# RPS6KA1 (Ribosomal protein S6 kinase), Canis lupus [A0A5F4CGV9]

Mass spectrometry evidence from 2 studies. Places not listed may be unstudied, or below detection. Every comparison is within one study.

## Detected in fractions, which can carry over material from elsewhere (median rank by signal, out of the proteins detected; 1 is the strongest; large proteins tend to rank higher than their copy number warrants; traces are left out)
distal colon, mucus  #580 of 3600 (1 study)
proximal colon, mucus  #690 of 3200 (1 study)
jejunum, mucus  #770 of 3500 (1 study)
duodenum, mucus  #840 of 3300 (1 study)
ileum, mucus  #930 of 3100 (1 study)

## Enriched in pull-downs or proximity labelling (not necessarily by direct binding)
claudin 7 pull-down vs GFP alone — anti-GFP pull-downs from MDCK-C7 cells expressing tagged human claudins or GFP — 2.2-fold (n=4)